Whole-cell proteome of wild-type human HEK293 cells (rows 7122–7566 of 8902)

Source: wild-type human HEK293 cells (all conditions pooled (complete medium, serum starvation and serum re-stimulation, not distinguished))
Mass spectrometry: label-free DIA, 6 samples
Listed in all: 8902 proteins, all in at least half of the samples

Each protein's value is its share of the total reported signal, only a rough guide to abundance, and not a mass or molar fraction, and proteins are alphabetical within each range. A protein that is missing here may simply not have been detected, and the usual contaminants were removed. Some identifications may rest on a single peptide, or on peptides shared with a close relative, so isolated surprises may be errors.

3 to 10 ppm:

| Symbol | Protein |
| --- | --- |
| ABCB11 | Bile salt export pump |
| ABCB8 | Mitochondrial potassium channel ATP-binding subunit |
| ABCD1 | ATP-binding cassette sub-family D member 1 |
| ABHD13 | Protein ABHD13 |
| ACAD10 | Acyl-CoA dehydrogenase family member 10 |
| ACSL6 | Long-chain-fatty-acid--CoA ligase 6 |
| AFM | Afamin |
| AGGF1 | Angiogenic factor with G patch and FHA domains 1 |
| AKR7A3 | Aldo-keto reductase family 7 member A3 |
| ALS2 | Alsin |
| AMER1 | APC membrane recruitment protein 1 |
| AMY1B/AMY1C/AMY1A/… | Alpha-amylase 1B |
| ANKIB1 | Ankyrin repeat and IBR domain-containing protein 1 |
| ANKRD63 | Ankyrin repeat domain-containing protein 63 |
| ANKS3 | Ankyrin repeat and SAM domain-containing protein 3 |
| ANOS1 | Anosmin-1 |
| AP4M1 | AP-4 complex subunit mu-1 |
| APLP1 | Amyloid beta precursor like protein 1 |
| ARC | Activity-regulated cytoskeleton-associated protein |
| ARFGEF3 | Brefeldin A-inhibited guanine nucleotide-exchange protein 3 |
| ARHGEF39 | Rho guanine nucleotide exchange factor 39 |
| ARID5B | AT-rich interactive domain-containing protein 5B |
| ARMCX2 | Armadillo repeat-containing X-linked protein 2 |
| ARMH3 | Armadillo-like helical domain-containing protein 3 |
| ASH1L | Histone-lysine N-methyltransferase ASH1L |
| ASL | Argininosuccinate lyase |
| ASMTL | Probable bifunctional dTTP/UTP pyrophosphatase/methyltransferase protein |
| ASNSD1 | Asparagine synthetase domain-containing protein 1 |
| ASTE1 | Single-strand DNA endonuclease ASTE1 |
| ATG101 | Autophagy-related protein 101 |
| ATM | Serine-protein kinase ATM |
| AXIN1 | Axin-1 |
| AZI2 | 5-azacytidine-induced protein 2 |
| B3GALNT2 | UDP-GalNAc:beta-1,3-N-acetylgalactosaminyltransferase 2 |
| B9D1 | B9 domain-containing protein 1 |
| BBS7 | BBSome complex member BBS7 |
| BCL11A | BCL11 transcription factor A |
| BCL11B | B-cell lymphoma/leukemia 11B |
| BLTP2 | Bridge-like lipid transfer protein family member 2 |
| BMP10 | Bone morphogenetic protein 10 |
| BNIP2 | BCL2/adenovirus E1B 19 kDa protein-interacting protein 2 |
| BTN3A3 | Butyrophilin subfamily 3 member A3 |
| C15orf39 | Uncharacterized protein C15orf39 |
| C16orf87 | UPF0547 protein C16orf87 |
| C1orf174 | UPF0688 protein C1orf174 |
| C1orf43 | Protein C1orf43 |
| C9orf72 | Guanine nucleotide exchange factor C9orf72 |
| CALCB | Calcitonin gene-related peptide 2 |
| CAMK4 | Calcium/calmodulin-dependent protein kinase type IV |
| CAMLG | Guided entry of tail-anchored proteins factor CAMLG |
| CCDC117 | Coiled-coil domain-containing protein 117 |
| CCDC32 | Coiled-coil domain-containing protein 32 |
| CCDC92 | Coiled-coil domain-containing protein 92 |
| CDC25B | M-phase inducer phosphatase 2 |
| CDC42SE1 | CDC42 small effector protein 1 |
| CDCA7 | Cell division cycle-associated protein 7 |
| CDH3 | Cadherin-3 |
| CDPF1 | Cysteine-rich DPF motif domain-containing protein 1 |
| CELSR2 | Cadherin EGF LAG seven-pass G-type receptor 2 |
| CEP128 | Centrosomal protein of 128 kDa |
| CEP192 | Centrosomal protein of 192 kDa |
| CEP20 | Centrosomal protein 20 |
| CEP250 | Centrosome-associated protein CEP250 |
| CEP63 | Centrosomal protein of 63 kDa |
| CEP85L | Centrosomal protein of 85 kDa-like |
| CFI | Complement factor I |
| CHST6 | Carbohydrate sulfotransferase 6 |
| CIBAR1 | CBY1-interacting BAR domain-containing protein 1 |
| CLEC16A | Protein CLEC16A |
| CLMN | Calmin |
| COL14A1 | Collagen alpha-1(XIV) chain |
| COL1A2 | Collagen alpha-2(I) chain |
| COMMD1 | COMM domain-containing protein 1 |
| COQ10B | Coenzyme Q-binding protein COQ10 homolog B, mitochondrial |
| COX11 | Cytochrome c oxidase assembly protein COX11, mitochondrial |
| CPLX1 | Complexin-1 |
| CRACD | Capping protein-inhibiting regulator of actin dynamics |
| CRB1 | Protein crumbs homolog 1 |
| CROT | Peroxisomal carnitine O-octanoyltransferase |
| CSPP1 | Centrosome and spindle pole-associated protein 1 |
| CTNNA3 | Catenin alpha-3 |
| CUEDC2 | CUE domain-containing protein 2 |
| CYBC1 | Cytochrome b-245 chaperone 1 |
| CYP2U1 | Cytochrome P450 2U1 |
| DAP | Death-associated protein 1 |
| DCAF11 | DDB1- and CUL4-associated factor 11 |
| DEF8 | Differentially expressed in FDCP 8 homolog |
| DENND4B | DENN domain-containing protein 4B |
| DEPDC1B | DEP domain-containing protein 1B |
| DGKZ | Diacylglycerol kinase zeta |
| DHRS2 | Dehydrogenase/reductase SDR family member 2, mitochondrial |
| DIRAS1 | GTP-binding protein Di-Ras1 |
| DISP1 | Protein dispatched homolog 1 |
| DLX6 | Homeobox protein DLX-6 |
| DMXL2 | DmX-like protein 2 |
| DNAJB2 | DnaJ homolog subfamily B member 2 |
| DNAJB9 | DnaJ homolog subfamily B member 9 |
| DNAJC16 | DnaJ homolog subfamily C member 16 |
| DNASE1L1 | Deoxyribonuclease-1-like 1 |
| DOCK8 | Dedicator of cytokinesis protein 8 |
| DPH6 | Diphthine--ammonia ligase |
| DSE | Dermatan-sulfate epimerase |
| DUSP14 | Dual specificity protein phosphatase 14 |
| DYNC2I1 | Cytoplasmic dynein 2 intermediate chain 1 |
| DYNC2I2 | Cytoplasmic dynein 2 intermediate chain 2 |
| DYNC2LI1 | Cytoplasmic dynein 2 light intermediate chain 1 |
| EDNRB | Endothelin receptor type B |
| EFCAB14 | EF-hand calcium-binding domain-containing protein 14 |
| EFR3B | Protein EFR3 homolog B |
| ELF1 | ETS-related transcription factor Elf-1 |
| ENTPD7 | Ectonucleoside triphosphate diphosphohydrolase 7 |
| ENTREP3 | Protein ENTREP3 |
| EPM2A | Laforin |
| EPM2AIP1 | EPM2A-interacting protein 1 |
| ERCC1 | DNA excision repair protein ERCC-1 |
| ESCO1 | N-acetyltransferase ESCO1 |
| EVI5L | EVI5-like protein |
| EYA4 | Protein phosphatase EYA4 |
| F13A1 | Coagulation factor XIII A chain |
| FAAP100 | Fanconi anemia core complex-associated protein 100 |
| FAM111B | Serine protease FAM111B |
| FAM120C | Constitutive coactivator of PPAR-gamma-like protein 2 |
| FAM171A1 | Protein FAM171A1 |
| FAM171B | Protein FAM171B |
| FAM174B | Membrane protein FAM174B |
| FAM184A | Protein FAM184A |
| FAM185A | Protein FAM185A |
| FAM204A | Protein FAM204A |
| FANCL | E3 ubiquitin-protein ligase FANCL |
| FASTKD3 | FAST kinase domain-containing protein 3, mitochondrial |
| FBXL3 | F-box/LRR-repeat protein 3 |
| FBXL6 | F-box/LRR-repeat protein 6 |
| FBXO33 | F-box only protein 33 |
| FBXO42 | F-box only protein 42 |
| FGFR1 | Fibroblast growth factor receptor 1 |
| FHOD3 | FH1/FH2 domain-containing protein 3 |
| FKBP1B | Peptidyl-prolyl cis-trans isomerase FKBP1B |
| FNDC10 | Fibronectin type III domain-containing protein 10 |
| FUNDC1 | FUN14 domain-containing protein 1 |
| GAP43 | Neuromodulin |
| GFOD1 | Glucose-fructose oxidoreductase domain-containing protein 1 |
| GLRX2 | Glutaredoxin-2, mitochondrial |
| GNAO1 | Guanine nucleotide-binding protein G(o) subunit alpha |
| GNG4 | Guanine nucleotide-binding protein G(I)/G(S)/G(O) subunit gamma-4 |
| GNPDA2 | Glucosamine-6-phosphate deaminase 2 |
| GOLT1B | Vesicle transport protein GOT1B |
| GPANK1 | G patch domain and ankyrin repeat-containing protein 1 |
| GPRC5A | Retinoic acid-induced protein 3 |
| GPRIN3 | G protein-regulated inducer of neurite outgrowth 3 |
| GRAMD4 | GRAM domain-containing protein 4 |
| GUCY1B1 | Guanylate cyclase soluble subunit beta-1 |
| H6PD | GDH/6PGL endoplasmic bifunctional protein |
| HAUS1 | HAUS augmin-like complex subunit 1 |
| HDAC8 | Histone deacetylase 8 |
| HID1 | Protein HID1 |
| HIGD2A | HIG1 domain family member 2A, mitochondrial |
| HLA-DMB | HLA class II histocompatibility antigen, DM beta chain |
| HOXD13 | Homeobox protein Hox-D13 |
| HSPA1L | Heat shock 70 kDa protein 1-like |
| HSPG2 | Basement membrane-specific heparan sulfate proteoglycan core protein |
| IBTK | Inhibitor of Bruton tyrosine kinase |
| IFT81 | Intraflagellar transport protein 81 homolog |
| ILDR2 | Immunoglobulin-like domain-containing receptor 2 |
| ING1 | Inhibitor of growth protein 1 |
| INO80D | INO80 complex subunit D |
| ISG15 | Ubiquitin-like protein ISG15 |
| ITFG2 | KICSTOR complex protein ITFG2 |
| ITPKB | Inositol-trisphosphate 3-kinase B |
| IVNS1ABP | Influenza virus NS1A-binding protein |
| JAZF1 | Juxtaposed with another zinc finger protein 1 |
| JUNB | Transcription factor JunB |
| KDM4A | Lysine-specific demethylase 4A |
| KDM4D | Lysine-specific demethylase 4D |
| KDM8 | Bifunctional peptidase and arginyl-hydroxylase JMJD5 |
| KHK | Ketohexokinase |
| KIAA1143 | Uncharacterized protein KIAA1143 |
| KLF12 | Krueppel-like factor 12 |
| KLHDC2 | Kelch domain-containing protein 2 |
| KLHL12 | Kelch-like protein 12 |
| KLHL42 | Kelch-like protein 42 |
| KPTN | KICSTOR complex protein kaptin |
| KRIT1 | Krev interaction trapped protein 1 |
| LBH | Protein LBH |
| LEPR | Leptin receptor |
| LIN52 | Protein lin-52 homolog |
| LPL | Lipoprotein lipase |
| LRFN1 | Leucine-rich repeat and fibronectin type III domain-containing protein 1 |
| LRRC3 | Leucine-rich repeat-containing protein 3 |
| MAGED1 | Melanoma-associated antigen D1 |
| MANBA | Beta-mannosidase |
| MAOA | Amine oxidase [flavin-containing] A |
| MAP3K2 | Mitogen-activated protein kinase kinase kinase 2 |
| MAP9 | Microtubule-associated protein 9 |
| MAPK13 | Mitogen-activated protein kinase 13 |
| MAPKAP1 | Target of rapamycin complex 2 subunit MAPKAP1 |
| MARK1 | Serine/threonine-protein kinase MARK1 |
| MBLAC1 | Metallo-beta-lactamase domain-containing protein 1 |
| MBTPS2 | Membrane-bound transcription factor site-2 protease |
| MCM9 | DNA helicase MCM9 |
| MCTS2 | Malignant T-cell-amplified sequence 2 |
| MED12L | Mediator of RNA polymerase II transcription subunit 12-like protein |
| MED19 | Mediator of RNA polymerase II transcription subunit 19 |
| MELK | Maternal embryonic leucine zipper kinase |
| METTL15 | 12S rRNA N(4)-cytidine methyltransferase METTL15 |
| MFSD10 | Major facilitator superfamily domain-containing protein 10 |
| MGAT4B | Alpha-1,3-mannosyl-glycoprotein 4-beta-N-acetylglucosaminyltransferase B |
| MICOS10 | MICOS complex subunit MIC10 |
| MNT | Max-binding protein MNT |
| MON1A | Vacuolar fusion protein MON1 homolog A |
| MPC1 | Mitochondrial pyruvate carrier 1 |
| MPZL3 | Myelin protein zero-like protein 3 |
| MRAS | Ras-related protein M-Ras |
| MREG | Melanoregulin |
| MRFAP1L2 | MORF4 family associated protein 1 like 2 |
| MRS2 | Magnesium transporter MRS2 homolog, mitochondrial |
| MSMO1 | Methylsterol monooxygenase 1 |
| MSX2 | Homeobox protein MSX-2 |
| MT-ND1 | NADH-ubiquinone oxidoreductase chain 1 |
| MTG2 | Mitochondrial ribosome-associated GTPase 2 |
| MTMR10 | Myotubularin-related protein 10 |
| MYO9A | Unconventional myosin-IXa |
| MYPOP | Myb-related transcription factor, partner of profilin |
| NABP2 | SOSS complex subunit B1 |
| NBEAL1 | Neurobeachin-like protein 1 |
| NDNF | Protein NDNF |
| NDOR1 | NADPH-dependent diflavin oxidoreductase 1 |
| NEK3 | Serine/threonine-protein kinase Nek3 |
| NEK4 | Serine/threonine-protein kinase Nek4 |
| NFATC1 | Nuclear factor of activated T-cells, cytoplasmic 1 |
| NFATC3 | Nuclear factor of activated T-cells, cytoplasmic 3 |
| NFYA | Nuclear transcription factor Y subunit alpha |
| NGFR | Tumor necrosis factor receptor superfamily member 16 |
| NHEJ1 | Non-homologous end-joining factor 1 |
| NOCT | Nocturnin |
| NOPCHAP1 | NOP protein chaperone 1 |
| NUDT7 | Peroxisomal coenzyme A diphosphatase NUDT7 |
| OAS3 | 2'-5'-oligoadenylate synthase 3 |
| OBI1 | ORC ubiquitin ligase 1 |
| OSMR | Oncostatin-M-specific receptor subunit beta |
| PABIR2 | PABIR family member 2 |
| PAG1 | Phosphoprotein associated with glycosphingolipid-enriched microdomains 1 |
| PARP16 | Protein mono-ADP-ribosyltransferase PARP16 |
| PASK | PAS domain-containing serine/threonine-protein kinase |
| PCDHGA11 | Protocadherin gamma-A11 |
| PCGF5 | Polycomb group RING finger protein 5 |
| PCNX3 | Pecanex-like protein 3 |
| PCSK6 | Proprotein convertase subtilisin/kexin type 6 |
| PDE8A | High affinity cAMP-specific and IBMX-insensitive 3',5'-cyclic phosphodiesterase 8A |
| PDE8B | High affinity cAMP-specific and IBMX-insensitive 3',5'-cyclic phosphodiesterase 8B |
| PDK2 | [Pyruvate dehydrogenase (acetyl-transferring)] kinase isozyme 2, mitochondrial |
| PDLIM4 | PDZ and LIM domain protein 4 |
| PDP2 | [Pyruvate dehydrogenase [acetyl-transferring]]-phosphatase 2, mitochondrial |
| PDSS1 | All trans-polyprenyl-diphosphate synthase PDSS1 |
| PGPEP1 | Pyroglutamyl-peptidase 1 |
| PHF20 | PHD finger protein 20 |
| PHLDB1 | Pleckstrin homology-like domain family B member 1 |
| PICK1 | PRKCA-binding protein |
| PIGH | Phosphatidylinositol N-acetylglucosaminyltransferase subunit H |
| PIGO | GPI ethanolamine phosphate transferase 3, catalytic subunit |
| PIGQ | Phosphatidylinositol N-acetylglucosaminyltransferase subunit Q |
| PIK3CB | Phosphatidylinositol 4,5-bisphosphate 3-kinase catalytic subunit beta isoform |
| PLA2G12A | Group XIIA secretory phospholipase A2 |
| PLAAT3 | Phospholipase A and acyltransferase 3 |
| PLCL2 | Inactive phospholipase C-like protein 2 |
| PLD1 | Phospholipase D1 |
| PLEKHA6 | Pleckstrin homology domain-containing family A member 6 |
| PLEKHF2 | Pleckstrin homology domain-containing family F member 2 |
| PLK4 | Serine/threonine-protein kinase PLK4 |
| PLXDC2 | Plexin domain-containing protein 2 |
| PLXNA2 | Plexin-A2 |
| PLXNA4 | Plexin-A4 |
| PMS2 | Mismatch repair endonuclease PMS2 |
| POLN | DNA polymerase nu |
| POLQ | DNA polymerase theta |
| POM121 | Nuclear envelope pore membrane protein POM 121 |
| POMGNT1 | Protein O-linked-mannose beta-1,2-N-acetylglucosaminyltransferase 1 |
| POMK | Protein O-mannose kinase |
| POU3F2 | POU domain, class 3, transcription factor 2 |
| PPP1R14B | Protein phosphatase 1 regulatory subunit 14B |
| PRADC1 | Protease-associated domain-containing protein 1 |
| PRELID1 | PRELI domain-containing protein 1, mitochondrial |
| PRELID3B | PRELI domain containing protein 3B |
| PRKCH | Protein kinase C eta type |
| PRMT9 | Protein arginine N-methyltransferase 9 |
| PROSER3 | Proline and serine-rich protein 3 |
| PRR14L | Protein PRR14L |
| PSEN1 | Presenilin-1 |
| PSMG4 | Proteasome assembly chaperone 4 |
| PTDSS1 | Phosphatidylserine synthase 1 |
| PTEN | Phosphatidylinositol 3,4,5-trisphosphate 3-phosphatase and dual-specificity protein phosphatase PTEN |
| PXYLP1 | 2-phosphoxylose phosphatase 1 |
| QSER1 | Glutamine and serine-rich protein 1 |
| RAB39B | Ras-related protein Rab-39B |
| RAB3A | Ras-related protein Rab-3A |
| RAB8B | Ras-related protein Rab-8B |
| RAD1 | Cell cycle checkpoint protein RAD1 |
| RASSF2/RASSF4 | Ras association domain-containing protein 2 |
| RBPMS | RNA-binding protein with multiple splicing |
| RC3H2 | Roquin-2 |
| RCHY1 | RING finger and CHY zinc finger domain-containing protein 1 |
| RELL1 | RELT-like protein 1 |
| REPIN1 | DNA-binding protein REPIN1 |
| RERE | Arginine-glutamic acid dipeptide repeats protein |
| RETREG1 | Reticulophagy regulator 1 |
| RETREG2 | Reticulophagy regulator 2 |
| REXO1 | RNA exonuclease 1 homolog |
| RFX3 | Transcription factor RFX3 |
| RGP1 | RAB6A-GEF complex partner protein 2 |
| RHBDD1 | Rhomboid-related protein 4 |
| RHBDD2 | Rhomboid domain-containing protein 2 |
| RHBDD3 | Rhomboid domain-containing protein 3 |
| RHOQ | Rho-related GTP-binding protein RhoQ |
| RNASEH1 | Ribonuclease H1 |
| RNASEL | 2-5A-dependent ribonuclease |
| RNF115 | E3 ubiquitin-protein ligase RNF115 |
| RNF121 | E3 ubiquitin ligase RNF121 |
| RNF187 | E3 ubiquitin-protein ligase RNF187 |
| RNF19B | E3 ubiquitin-protein ligase RNF19B |
| RNF34 | E3 ubiquitin-protein ligase RNF34 |
| ROMO1 | Reactive oxygen species modulator 1 |
| RPS6KC1 | Ribosomal protein S6 kinase delta-1 |
| RPUSD2 | Pseudouridylate synthase RPUSD2 |
| RTKN | Rhotekin |
| S100A8 | Protein S100-A8 |
| SDHAF1 | Succinate dehydrogenase assembly factor 1, mitochondrial |
| SEC11C | Signal peptidase complex catalytic subunit SEC11C |
| SEC14L2 | SEC14-like protein 2 |
| SELENOT | Thioredoxin reductase-like selenoprotein T |
| SENP6 | Sentrin-specific protease 6 |
| SEPTIN5 | Septin-5 |
| SERAC1 | Protein SERAC1 |
| SGMS2 | Phosphatidylcholine:ceramide cholinephosphotransferase 2 |
| SHLD3 | Shieldin complex subunit 3 |
| SHROOM3 | Protein Shroom3 |
| SIK3 | Serine/threonine-protein kinase SIK3 |
| SKA2 | Spindle and kinetochore-associated protein 2 |
| SLC12A4 | Solute carrier family 12 member 4 |
| SLC18B1 | MFS-type transporter SLC18B1 |
| SLC25A32 | Solute carrier family 25 member 32 |
| SLC25A46 | Mitochondrial outer membrane protein SLC25A46 |
| SLC35E2B | Solute carrier family 35 member E2B |
| SLC39A8 | Metal cation symporter ZIP8 |
| SLC6A8 | Sodium- and chloride-dependent creatine transporter 1 |
| SLC9A6 | Sodium/hydrogen exchanger 6 |
| SLITRK3 | SLIT and NTRK-like protein 3 |
| SLX4 | Structure-specific endonuclease subunit SLX4 |
| SMIM11 | Small integral membrane protein 11 |
| SMOC1 | SPARC-related modular calcium-binding protein 1 |
| SMYD4 | Protein-lysine N-methyltransferase SMYD4 |
| SNAPC3 | snRNA-activating protein complex subunit 3 |
| SNCB | Beta-synuclein |
| SNRNP35 | U11/U12 small nuclear ribonucleoprotein 35 kDa protein |
| SNUPN | Snurportin-1 |
| SNX24 | Sorting nexin-24 |
| SNX29 | Sorting nexin-29 |
| SNX8 | Sorting nexin-8 |
| SORBS1 | Sorbin and SH3 domain-containing protein 1 |
| SOX9 | Transcription factor SOX-9 |
| SP3 | Transcription factor Sp3 |
| SPAG1 | Sperm-associated antigen 1 |
| SPATS2L | SPATS2-like protein |
| SPG7 | Mitochondrial inner membrane m-AAA protease component paraplegin |
| SPIN3 | Spindlin-3 |
| SPRYD3 | SPRY domain-containing protein 3 |
| ST3GAL6 | Type 2 lactosamine alpha-2,3-sialyltransferase |
| ST7 | Suppressor of tumorigenicity 7 protein |
| STAT2 | Signal transducer and activator of transcription 2 |
| STEAP2 | Metalloreductase STEAP2 |
| STING1 | Stimulator of interferon genes protein |
| STX2 | Syntaxin-2 |
| SULT1A3/SULT1A4 | Sulfotransferase 1A3 |
| SYPL2 | Synaptophysin-like protein 2 |
| SYVN1 | E3 ubiquitin-protein ligase synoviolin |
| TAF1A | TATA box-binding protein-associated factor RNA polymerase I subunit A |
| TAF3 | Transcription initiation factor TFIID subunit 3 |
| TAP1 | Antigen peptide transporter 1 |
| TAP2 | Antigen peptide transporter 2 |
| TBC1D1 | TBC1 domain family member 1 |
| TBC1D25 | TBC1 domain family member 25 |
| TC2N | Tandem C2 domains nuclear protein |
| TCTN3 | Tectonic-3 |
| TERF1 | Telomeric repeat-binding factor 1 |
| TET1 | Methylcytosine dioxygenase TET1 |
| TFDP2 | Transcription factor Dp-2 |
| TICRR | Treslin |
| TIFA | TRAF-interacting protein with FHA domain-containing protein A |
| TIGD1 | Tigger transposable element-derived protein 1 |
| TMEM106C | Transmembrane protein 106C |
| TMEM129 | E3 ubiquitin-protein ligase TM129 |
| TMEM131 | Transmembrane protein 131 |
| TMEM132E | Transmembrane protein 132E |
| TMEM185B | Transmembrane protein 185B |
| TMEM35B | Transmembrane protein 35B |
| TMEM38B | Trimeric intracellular cation channel type B |
| TMEM59L | Transmembrane protein 59-like |
| TMEM70 | Transmembrane protein 70, mitochondrial |
| TMPPE | Transmembrane protein with metallophosphoesterase domain |
| TNKS | Poly [ADP-ribose] polymerase tankyrase-1 |
| TNS3 | Tensin-3 |
| TPPP | Tubulin polymerization-promoting protein |
| TPPP3 | Tubulin polymerization-promoting protein family member 3 |
| TRAF4 | TNF receptor-associated factor 4 |
| TRAM1 | Translocating chain-associated membrane protein 1 |
| TRIM38 | E3 ubiquitin-protein ligase TRIM38 |
| TRIM47 | E3 ubiquitin-protein ligase TRIM47 |
| TRMT10A | tRNA methyltransferase 10 homolog A |
| TRMT2B | tRNA (uracil-5-)-methyltransferase homolog B |
| TSC1 | Hamartin |
| TSPAN15 | Tetraspanin-15 |
| TTC21B | Tetratricopeptide repeat protein 21B |
| TTC27 | Tetratricopeptide repeat protein 27 |
| TTC39A | Tetratricopeptide repeat protein 39A |
| TTMP | TPA-induced transmembrane protein |
| TWSG1 | Twisted gastrulation protein homolog 1 |
| UNC119 | Protein unc-119 homolog A |
| UQCC5 | Ubiquinol-cytochrome c reductase complex assembly factor 5 |
| USP25 | Ubiquitin carboxyl-terminal hydrolase 25 |
| VTI1A | Vesicle transport through interaction with t-SNAREs homolog 1A |
| WDR35 | WD repeat-containing protein 35 |
| WDR59 | GATOR2 complex protein WDR59 |
| WHAMM | WASP homolog-associated protein with actin, membranes and microtubules |
| WNT5B | Protein Wnt-5b |
| XYLT2 | Xylosyltransferase 2 |
| ZBED1 | E3 SUMO-protein ligase ZBED1 |
| ZBTB39 | Zinc finger and BTB domain-containing protein 39 |
| ZBTB7A | Zinc finger and BTB domain-containing protein 7A |
| ZDHHC3 | Palmitoyltransferase ZDHHC3 |
| ZER1 | Protein zer-1 homolog |
| ZFAND2B | AN1-type zinc finger protein 2B |
| ZFHX3 | Zinc finger homeobox protein 3 |
| ZFTA | Zinc finger translocation-associated protein |
| ZFY/ZFX | Zinc finger Y-chromosomal protein |
| ZFYVE26 | Zinc finger FYVE domain-containing protein 26 |
| ZKSCAN1 | Zinc finger protein with KRAB and SCAN domains 1 |
| ZNF184 | Zinc finger protein 184 |
| ZNF219 | Zinc finger protein 219 |
| ZNF277 | Zinc finger protein 277 |
| ZNF462 | Zinc finger protein 462 |
| ZNF524 | Zinc finger protein 524 |
| ZNF574 | Zinc finger protein 574 |
| ZNF646 | Zinc finger protein 646 |
| ZNF654 | Zinc finger protein 654 |
| ZNF689 | Zinc finger protein 689 |
| ZNRF3 | E3 ubiquitin-protein ligase ZNRF3 |
| ZSCAN30 | Zinc finger and SCAN domain-containing protein 30 |